## Pseudomonas aeruginosa PA3891 (Quaternary amine transport ATP-binding protein)

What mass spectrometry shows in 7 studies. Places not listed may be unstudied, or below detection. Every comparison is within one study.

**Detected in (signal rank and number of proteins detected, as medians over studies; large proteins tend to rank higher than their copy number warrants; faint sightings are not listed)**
- cultured cells  no. 1300 of 3800 (5 studies, 310 to 1900)
- cultured cells (Pseudomonas aeruginosa with Pseudomonas phage WCHPA-P1)  no. 2200 of 3400 (1 study)

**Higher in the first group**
- carbenicillin (4 h) vs untreated 4 h control [Pseudomonas aeruginosa clinical isolate LESB58 grown in cation-adjusted Mueller-Hinton broth]: 3.6-fold (n=4)

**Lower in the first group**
- hydrogen peroxide (2 h) vs untreated 2 h control [Pseudomonas aeruginosa clinical isolate LESB58 grown in cation-adjusted Mueller-Hinton broth]: 1.8-fold (n=4)

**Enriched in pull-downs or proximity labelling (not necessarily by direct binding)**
- heme probe IW39 vs DMSO, cells grown in minimal medium [probe-labelled, biotin-enriched proteins from Pseudomonas aeruginosa PAO1 cells]: 2.5-fold (n=4)